**Gallus gallus NUP42, Nucleoporin NUP42**

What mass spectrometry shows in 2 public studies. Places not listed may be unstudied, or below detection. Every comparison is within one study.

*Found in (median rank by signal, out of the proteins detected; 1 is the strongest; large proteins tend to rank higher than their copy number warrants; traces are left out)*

DT40 cells | no. 3000 of 6100 (1 study)
chondrogenic micromass culture | no. 3700 of 5900 (1 study)

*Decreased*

chondrogenic micromass cultures from chicken embryonic limb bud chondroprogenitor cells; day 15 vs day 1 of chondrogenic culture: quantified only in Day 1 (n=3)
chondrogenic micromass cultures from chicken embryonic limb bud chondroprogenitor cells; day 6 vs day 1 of chondrogenic culture: quantified only in Day 1 (n=3)